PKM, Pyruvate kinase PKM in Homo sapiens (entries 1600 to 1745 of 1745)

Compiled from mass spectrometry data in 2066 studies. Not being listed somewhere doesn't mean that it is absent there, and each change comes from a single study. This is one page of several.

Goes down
  oxaliplatin vs untreated, both with scramble siRNA, in human SW620 colorectal cancer cells: 1.7x (n=3)
  Sjögren's syndrome dry eye vs healthy subjects, in tear fluid collected on Schirmer strips from human adults: 3.1x (n=6)
  day 60 vs day 40, in intact dorsal forebrain-enriched telencephalic organoids grown from human H9 embryonic stem cells: 1.3x (n=3)
  TA shRNA knockdown vs no knockdown, both with doxycycline for 9 days, in human WaGa Merkel cell carcinoma cells: 1.5x (n=3)

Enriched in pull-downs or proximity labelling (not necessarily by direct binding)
  LncPTEN1 RNA pull-down vs control pull-down, in RNA pull-downs from human A549 lung cancer cell lysates: 2.8x (n=3)
  extracellular vesicles vs conditioned medium, in extracellular vesicles from primary human adipose-derived stem/stromal cells cultured in serum-free medium vs conditioned medium of primary human adipose-derived stem/stromal cells cultured in serum-free medium: 3.3x (n=3)
  MYC-BioID2-WWTR1 (TAZ) pull-down vs empty MYC-BioID2 pull-down, in streptavidin pull-downs from primary human cardiac fibroblasts expressing BioID2 constructs: quantified only in TAZ bait (n=2)
  nanoparticle set A enrichment vs no nanoparticles, in human cerebrospinal fluid peptides in the flow-through of mixed-mode anion exchange glycopeptide enrichment: 8.3x (n=2)
  TCL1A antibody pull-down vs IgG isotype control, in immunoprecipitates from human chronic lymphocytic leukemia cells vs immunoprecipitates from human B-cell lysates: 6.3x (n=3)
  1 µM EdU vs no EdU, in EdU-labelled chromatin pull-downs from human cultured cells: 4.6x (n=3)
  50 µM EdU vs no EdU, in EdU-labelled chromatin pull-downs from human cultured cells: 5.3x (n=3)
  NDUFA9 pull-down vs mitochondrial-targeted control, empty vector, DMSO, in streptavidin pull-downs of mitochondrial fractions from human cultured cells expressing TurboID (BF) fusions: 2.4x (n=3)
  ATP5A pull-down vs mitochondrial-targeted control, empty vector, DMSO, in streptavidin pull-downs of mitochondrial fractions from human cultured cells expressing TurboID (BF) fusions: 2.2x (n=3)
  furan-biotin BF with NBS oxidation vs DMSO only, in avidin pull-downs from cultured human epithelial cells surface-labelled on ice: 2.5x (n=3)
  furan-biotin BF6 with NBS oxidation vs DMSO only, in avidin pull-downs from cultured human epithelial cells surface-labelled on ice: 2.4x (n=3)
  extracellular vesicles vs conditioned medium, in extracellular vesicles from primary human dermal fibroblasts cultured in serum-free medium vs conditioned medium of primary human dermal fibroblasts cultured in serum-free medium: 3.1x (n=3)
  UXT BioID vs EGFP BioID, with FBS, in streptavidin pull-downs of BioID-labelled proteins from human Flp-In T-REx 293 cells: 2x (n=3)
  BirA-ADAR1 p110 vs BirA-GFP, untreated, in BioID proximity-labeling pull-downs from human Flp-In T-REx 293 cells: 2.1x (n=3)
  BirA-ADAR1 p110 vs BirA-GFP, both interferon alpha 2a treated, in BioID proximity-labeling pull-downs from human Flp-In T-REx 293 cells: 2.2x (n=3)
  GSE1-V5 pull-down vs untagged control pull-down, both etoposide-treated, in anti-V5 pull-downs from human HAP1 cells: 2.4x (n=3)
  YFP-STAG2 exon 32 included pull-down vs untransfected mock pull-down, in GFP-TRAP pull-downs from human HCT116 OsTIR cells: 13x (n=3)
  YFP-STAG2 exon 32 deleted pull-down vs untransfected mock pull-down, in GFP-TRAP pull-downs from human HCT116 OsTIR cells: 10x (n=3)
  eGFP-FAN1 pull-down vs parental cells without GFP-FAN1, in GFP-Trap pull-downs from nuclear-enriched extracts of human HEK293 Flp-In T-REx cells: 6.1x (n=4)
  anti-FLAG pull-down of 3xFLAG-RIPK2 vs IgG control pull-down, in immunoprecipitates from RIPK2-knockout human HEK293T cells transfected with RIPK2 constructs: 5x (n=4)
  anti-FLAG pull-down of cytoplasmic (NES) 3xFLAG-RIPK2 vs IgG control pull-down, in immunoprecipitates from RIPK2-knockout human HEK293T cells transfected with RIPK2 constructs: 5.6x (n=4)
  TMEM192-3xHA vs TMEM192-2xFLAG IP, in parental cells, in lysosome immunoprecipitations from human 293T cells expressing tagged TMEM192: 3.9x (n=4)
  FLAG-YARS1 pull-down vs FLAG tag alone, in anti-FLAG pull-downs from human HEK293T cells transfected with FLAG-tagged YARS1 vs anti-FLAG pull-downs from human HEK293T cells transfected with FLAG tag only: 9.9x (n=3)
  3xFLAG-DIDO1 pull-down vs empty vector, in anti-FLAG pull-downs from human HEK293T cells transiently transfected with 3xFLAG constructs: 3.2x (n=3)
  3xFLAG-DIDO3 pull-down vs empty vector, in anti-FLAG pull-downs from human HEK293T cells transiently transfected with 3xFLAG constructs: 2.1x (n=3)
  3xFLAG-DIDO3 ΔSPOC pull-down vs empty vector, in anti-FLAG pull-downs from human HEK293T cells transiently transfected with 3xFLAG constructs: 2.3x (n=3)
  nucleosome pull-down vs empty beads, in streptavidin-bead pull-downs from human HEK293T cell lysate: 78x (n=3)
  chromatosome (unmodified H1.2) pull-down vs empty beads, in streptavidin-bead pull-downs from human HEK293T cell lysate: 30x (n=3)
  NUDT5-3xFlag pull-down vs untagged control pull-down, in anti-FLAG pull-downs from human HEK293T cells: 6.4x (n=3, technical repeats)
  NUDT5 Y74F-3xFlag pull-down vs untagged control pull-down, in anti-FLAG pull-downs from human HEK293T cells: 2.3x (n=3, technical repeats)
  PRICKLE2 miniTurboID vs miniTurboID alone, in streptavidin pull-downs of biotinylated proteins from human HEK293 T-REx cells expressing miniTurboID-V5: 3.8x (n=5)
  PRICKLE3 miniTurboID vs miniTurboID alone, in streptavidin pull-downs of biotinylated proteins from human HEK293 T-REx cells expressing miniTurboID-V5: 4.5x (n=5)
  p53 pull-down vs IgG control, in starvation medium, in anti-p53 (DO1) RIME pull-downs from nuclei of human HepG2 cells: 3.2x (n=3)
  STAT1-TurboID vs TurboID-GFP, no IFN-α2, in streptavidin pull-downs of biotinylated proteins from human MRC-5/hTERT lung fibroblasts expressing TurboID fusions: 2.2x (n=3)
  Ac4GalNAz-labelled pull-down vs vehicle (DMSO) pull-down, in streptavidin pull-downs of newly synthesized extracellular matrix proteins from human NCI-H358 lung carcinoma cell tumoroids: 2.7x (n=4)
  surface biotinylation pull-down vs non-biotinylated control, in KMT2A-rearranged B-cell precursor acute lymphoblastic leukemia patient-derived xenograft cells isolated from spleens of NSG mice: 4.2x (n=11)
  vIRF1 AAA mutant pull-down vs GFP pull-down, in anti-Strep pull-downs from KSHV-infected human TREx-BCBL1-RTA cells expressing strep-tagged proteins: 9.2x (n=2)
  GFP-ZNF384 pull-down vs GFP-NLS alone, in anti-GFP pull-downs from human U2OS Flp-In/T-Rex cells expressing GFP-tagged proteins: 9x (n=3)
  YFP-PML pull-down vs wild-type control pull-down, both treated with 1 uM arsenic for 2 h, in anti-GFP nanobody pull-downs from nuclear extracts of human U2OS cells: 3.2x (n=4)

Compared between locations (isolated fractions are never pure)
  embryonal carcinoma cells vs foreskin fibroblasts, in Homo sapiens: 1.6x lower (n=3)
  late vs early endosomes, infected without amphotericin B, in Homo sapiens A549 cells: 1.5x higher (n=3)
  interfascicular matrix vs fascicles, old Achilles tendon, in Homo sapiens Achilles tendon: 5.8x higher (n=4)
  adipocyte-fraction EVs vs stromal vascular fraction EVs, in Homo sapiens extracellular vesicles: 6x lower (n=11)
  primary adipocytes vs stromal vascular fraction, in Homo sapiens: 1.5x higher (n=7)
  anion exchange late peak vs early peak, in guanidine-HCl extracts of thoracic aortic aneurysm tissue from patients: 1.6x higher (n=3)
  EV-rich SEC fraction vs bulk protein SEC fraction, in Homo sapiens ascites: 10x higher (n=12)
  density fraction 4 (endo-lysosomal-enriched EVs) vs fraction 1 (plasma membrane-enriched EVs), in extracellular vesicles isolated by density gradient from postmortem brain tissue of individuals with Alzheimer's disease: 2.3x lower (n=8)
  density fraction 7 (mitochondria-enriched EVs) vs fraction 4 (endo-lysosomal-enriched EVs), in extracellular vesicles isolated by density gradient from postmortem brain tissue of individuals with Alzheimer's disease: 1.9x lower (n=8)
  density fraction 8 vs fraction 1, in extracellular vesicles isolated by density gradient from postmortem brain tissue of individuals with Alzheimer's disease: 2.3x lower (n=5)
  nucleus vs cytosol, resting cells, in Homo sapiens CD4+ T cells: 4.9x lower (n=3)
  membrane/organelle fraction vs cytosol, resting cells, in Homo sapiens CD4+ T cells: 3.9x lower (n=3)
  isolated cerebral vessels vs bulk cortical tissue, in cortical brain tissue of healthy adult humans: 10x lower (n=4)
  extracellular vesicles vs input CSF, in Homo sapiens cerebrospinal fluid: 2x higher (n=2, technical repeats)
  nucleus vs cytoplasm in mock-infected cells, in Homo sapiens cultured cells: 6.7x lower (n=4)
  cultured fibroblasts vs cultured keratinocytes, in Homo sapiens: 2.1x higher (n=5)
  dermal interstitial fluid vs blood plasma, in Homo sapiens: 16x higher (n=5)
  supermeres vs extracellular vesicle pellet, 3D culture, in conditioned medium of human DiFi colorectal cancer cells: 2.5x lower (n=3)
  heavy EVs vs small EVs, in conditioned medium of human DiFi colorectal cancer cells grown in a 3D hollow-fiber bioreactor: 5.3x lower (n=4)
  non-vesicular fraction vs small EVs, in conditioned medium of human DiFi colorectal cancer cells grown in a 3D hollow-fiber bioreactor: quantified only in Small EVs (n=4)
  dorsal subventricular zone vs cerebral cortex, in formalin-fixed paraffin-embedded mid-gestation human fetal brain tissue (14-16 gestational weeks): 2x higher (n=6)
  embryonic stem cells vs foreskin fibroblasts, in Homo sapiens: 1.7x lower (n=3)
  fibroblasts vs iPSCs, in Homo sapiens: 2x higher (n=3)
  foreskin fibroblasts vs H9 embryonic stem cells, in Homo sapiens: 2x higher (n=3)
  foreskin fibroblasts vs HS980 embryonic stem cells, in Homo sapiens: 1.5x higher (n=3)
  nuclear vs cytoplasmic fraction, mock-infected, in Homo sapiens foreskin fibroblasts: 10x lower (n=3)
  yellow vs red HAVOC partition, in FFPE IDH-wild-type glioblastoma tissue sections: 1.6x higher (n=3)
  nuclear fraction vs cytoplasmic fraction, in Homo sapiens HEK293F cells: 10x lower (n=4)
  microsomes vs cell lysate, in human HEK293T cells expressing cleavable epitope-tagged REEP5: 1.4x lower (n=3)
  microsomes vs cell lysate, in human HEK293T cells expressing cleavable epitope-tagged SEC61b: 1.6x lower (n=3)
  hepatic stellate cells vs hepatocytes, in Homo sapiens: 210x higher (n=3)
  HepG2 cells vs PH5CH hepatocytes, in Homo sapiens: 1.7x lower (n=3)
  HT-29 cells vs iPSCs, in Homo sapiens: 2.3x higher (n=3)
  HUVECs vs iPSCs, in Homo sapiens: 1.9x higher (n=3)
  neurites vs somata, wild-type ZNF804A, in Homo sapiens iPSC-derived cortical neurons: 1.6x higher (n=5)
  KURAMOCHI vs OVSAHO cells, in Homo sapiens: 1.7x higher (n=6)
  KURAMOCHI vs CAOV3 cells, in Homo sapiens: 1.5x lower (n=6)
  CD44-negative GLAST-negative oligodendrocyte-like cells vs CD44-positive GLAST-positive astrocyte-like cells, in sorted cells of the IDH1-mutant astrocytoma-derived line LGG275 after growth factor withdrawal: 1.7x lower (n=3)
  liver sinusoidal endothelial cells vs hepatocytes, in Homo sapiens: 120x higher (n=3)
  MDA-MB-231 exosomes vs MCF7 exosomes, in Homo sapiens extracellular vesicles: 2x higher (n=4)
  monocytes vs CD8+ T cells, in Homo sapiens: 3.3x higher (n=4)
  extracellular vesicle fraction vs soluble factor fraction, in serum-free conditioned medium of human MRC5 lung fibroblasts: 2.2x lower (n=5)
  nucleus vs whole cell input, in human neural stem cells: 3.7x lower (n=4)
  nucleus vs cytosol, in human neural stem cells: 4.3x lower (n=4)
  hSYN1::dTomato+ neurons vs SOX2::EGFP+ progenitors at day 40, in Homo sapiens: 1.8x lower (n=3)
  hSYN1::dTomato+ neurons vs SOX2::EGFP+ progenitors at day 60, in Homo sapiens: 1.4x lower (n=3)
  hSYN1::dTomato+ neurons vs SOX2::EGFP+ progenitors at day 90, in Homo sapiens: 1.5x lower (n=3)
  ductal organoids vs exocrine tissue, in Homo sapiens: 7x higher (n=2)
  islets vs exocrine tissue, non-pregnant, in Homo sapiens: 1.6x higher (n=6)
  PC3 vs 22RV1 cells, both vehicle controls in full medium, in Homo sapiens: 1.8x higher (n=2)
  large EVs vs small EVs, both from non-demented controls, in Homo sapiens prefrontal cortex: 2.1x higher (n=3, technical repeats)
  red blood cells vs dermal interstitial fluid, in Homo sapiens: 27x lower (n=5)
  RKO cells vs iPSCs, in Homo sapiens: 1.9x higher (n=3)
  SCC-25 cells vs HSC-6 cells, in Homo sapiens: 1.7x lower (n=3)
  type II vs type I fibers, before training, in Homo sapiens skeletal muscle: 1.8x higher (n=12)
  type II vs type I fibers, before training, in Homo sapiens skeletal muscle: 1.6x higher (n=12)
  fast-twitch vs slow-twitch fibers, before training, in Homo sapiens skeletal muscle fibers: 1.7x higher (n=5)
  spinal cord vs cerebral cortex, in formalin-fixed paraffin-embedded mid-gestation human fetal brain tissue (14-16 gestational weeks): 2.4x higher (n=6)
  synovial fluid vs blood plasma, in Homo sapiens: 6x higher (n=9)
  extruded nanovesicles vs whole cell lysate, in Homo sapiens trophectoderm stem cells: 5.2x lower (n=5)
  type 2 vs type 1 fibres, before training, in Homo sapiens: 1.8x higher (n=5)
  whole adipose tissue vs stromal vascular fraction, in Homo sapiens: 1.6x lower (n=7)

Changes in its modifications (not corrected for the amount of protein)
  K206 ubiquitination (diGly remnant on lysine) (P14618): CCNF knockout vs wild type, in human SH-SY5Y cells: 1.8x higher (n=4)
  K261 acetylation (P14618): HDAC3 knockout with catalytically inactive HDAC3 vs wild type, in human HAP1 cells: 1.4x lower (n=3)
  K62 ubiquitylation (GlyGly on lysine) (P14618): atrial fibrillation vs sinus rhythm, in left atrial appendage tissue of patients undergoing cardiac valve surgery: 1.6x higher (n=3)
  K62 GlyGly(K) remnant of ubiquitin and ISG15 conjugation (P14618): ISG15 knockdown vs control, in lipid droplets isolated from oleic acid-treated, Mycobacterium tuberculosis-infected human THP-1 macrophages: 2.9x lower (n=3)
  K66 GlyGly(K) remnant of ubiquitin and ISG15 conjugation (P14618): ISG15 knockdown vs control, in lipid droplets isolated from oleic acid-treated, Mycobacterium tuberculosis-infected human THP-1 macrophages: quantified only in Control (n=3)
  S100 phosphorylation (P14618): 2 µM rosiglitazone vs solvent control, in differentiated human SGBS adipocytes at day 12: 6.5x higher (n=4)
  S202 phosphorylation (P14618): CRP-XL (10 µg/ml, 5 min) vs resting, in washed blood platelets from healthy adult volunteers: 1.4x lower (n=5)
  S202 phosphorylation (P14618): 10% serum (10 min) vs untreated, in human DLD-1 cells: 12x lower (n=4)
  S249 phosphorylation (P14618): CT45 siRNA vs control siRNA, untreated, in human 59M ovarian cancer cells: 2.5x lower (n=4)
  S249 phosphorylation (P14618): M2a (M-CSF, then IL-4 and IL-13) vs M1 (GM-CSF, then LPS and IFN-γ), in primary human monocyte-derived macrophages differentiated in vitro from blood CD14+ monocytes: 3.4x higher (n=4)
  S249 phosphorylation (P14618): cisplatin for 24 h vs untreated, V5-CT45 cells, in human OVCAR5 ovarian cancer cells: 2.5x lower (n=4)
  S249 phosphorylation (P14618): USP7 inhibitor (2 h) vs untreated, in human retinal pigment epithelial cells: 2x higher (n=3)
  S249 phosphorylation (P14618): USP7 inhibitor (4 h) vs untreated, in human retinal pigment epithelial cells: 3.3x higher (n=2)
  S249 phosphorylation (P14618): 4 days vs 0 min of differentiation, in human pluripotent stem cells differentiating into cerebral organoids: 2x higher (n=4)
  S249 phosphorylation (P14618): 8 days vs 0 min of differentiation, in human pluripotent stem cells differentiating into cerebral organoids: 3.2x higher (n=4)
  S249 phosphorylation (P14618): 10 µM L41 (72 h) vs untreated, in human U251 glioblastoma cells: 1.7x lower (n=4)
  S249 phosphorylation (P14618): 1 µM ALGERNON (72 h) vs untreated, in human U251 glioblastoma cells: 2.2x lower (n=4)
  S37 phosphorylation (P14618): CRP-XL (10 µg/ml, 5 min) vs resting, in washed blood platelets from healthy adult volunteers: 1.3x lower (n=5)
  S37 phosphorylation (P14618): MRTX1257 (72 h) vs DMSO, in human NCI-H358 lung cancer cells: 1.5x lower (n=4)
  S37 phosphorylation (P14618): activation for 18 h vs unstimulated, in human Jurkat T cells: 1.8x higher (n=3)
  S37 phosphorylation (P14618): cisplatin for 24 h vs untreated, V5 control cells, in human OVCAR5 ovarian cancer cells: 1.9x lower (n=4)
  S37 phosphorylation (P14618): cisplatin for 24 h vs untreated, V5-CT45 cells, in human OVCAR5 ovarian cancer cells: 2.4x lower (n=4)
  S37 phosphorylation (P14618): 2 µM rosiglitazone vs solvent control, in differentiated human SGBS adipocytes at day 12: 11x higher (n=4)
  S37 phosphorylation (P14618): differentiated adipocytes (solvent) vs preadipocytes, in differentiated human SGBS adipocytes at day 12 vs human SGBS preadipocytes: 56x lower (n=4)
  S37 phosphorylation (P14618): 8 days vs 0 min of differentiation, in human pluripotent stem cells differentiating into cerebral organoids: 1.7x higher (n=4)
  S37 phosphorylation (P14618): MRTX1257 (72 h) vs DMSO, in human SW837 colorectal cancer cells: 1.7x lower (n=4)
  S406 phosphorylation (P14618): 10% serum (10 min) vs untreated, in human MIA PaCa-2 cells: 66x lower (n=4)
  S55 phosphorylation (P14618): 10% serum (10 min) vs untreated, in human cardiac myocytes (HCM) in culture: 3.7x lower (n=4)
  T41 phosphorylation (P14618): 10% serum (10 min) vs untreated, in human ML-1 cells: 1.8x lower (n=4)
  T50 phosphorylation (P14618): 10% serum (10 min) vs untreated, in human cardiac myocytes (HCM) in culture: 1.6x lower (n=4)
  Y105 tyrosine phosphorylation (P14618): CSK inhibitor (15 min) vs DMSO, in human HBL1 B-cell lymphoma cells: 1.6x lower (n=3)
  Y105 phosphotyrosine (P14618): pirtobrutinib vs DMSO in wild-type BTK cells, in human TMD8 lymphoma cells expressing BTK: 2.3x higher (n=2)
  Y105 tyrosine phosphorylation (P14618): 3-IB-PP1 (15 min) vs DMSO, in human TMD8 B-cell lymphoma cells expressing analog-sensitive CSK-T266G: 1.6x lower (n=2)
  Y105 phosphotyrosine (P14618): ETC-159 (56 h) vs vehicle, in orthotopic xenograft tumours of human HPAF-II pancreatic cancer cells in NSG mice: 1.8x higher (n=5)
  Y148 phosphorylation (P14618): osimertinib-resistant AZR4 vs sensitive parental, both DMSO-treated, in human H1975 lung adenocarcinoma cells: 1.9x lower (n=3)
  Y148 phosphotyrosine (P14618): BTK L528W vs wild-type BTK, both DMSO-treated, in human TMD8 lymphoma cells expressing BTK: 1.4x lower (n=2)
  Y148 phosphotyrosine (P14618): pirtobrutinib vs DMSO in BTK L528W cells, in human TMD8 lymphoma cells expressing BTK: 1.7x lower (n=3)
  Y370 tyrosine phosphorylation (P14618): CSK inhibitor (15 min) vs DMSO, in human HBL1 B-cell lymphoma cells: 1.7x lower (n=3)
  Y370 phosphorylation (P14618): erdafitinib-resistant vs parental, in human JMSU1 bladder cancer cells: 18x higher (n=3)
  Y370 phosphorylation (P14618): 10% serum (10 min) vs untreated, in human ML-1 cells: 2.7x lower (n=4)
  Y390 phosphotyrosine (P14618): CRP-XL (10 µg/ml, 5 min) vs resting, in washed blood platelets from healthy adult volunteers: 2.9x lower (n=5)